Title: ATP6V1G2 (V-type proton ATPase subunit G 2), Macaca mulatta

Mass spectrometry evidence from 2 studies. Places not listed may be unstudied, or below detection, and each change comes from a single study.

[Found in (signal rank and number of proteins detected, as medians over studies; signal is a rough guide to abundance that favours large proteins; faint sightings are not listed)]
• entorhinal cortex  #260 of 1300 (1 study)
• primary visual cortex  #330 of 1200 (1 study)
• dorsolateral prefrontal cortex  #410 of 1100 (1 study)

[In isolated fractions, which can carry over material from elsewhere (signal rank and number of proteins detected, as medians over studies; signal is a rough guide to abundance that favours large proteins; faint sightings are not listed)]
• prefrontal cortex, heat-stable fraction  #89 of 1200 (1 study)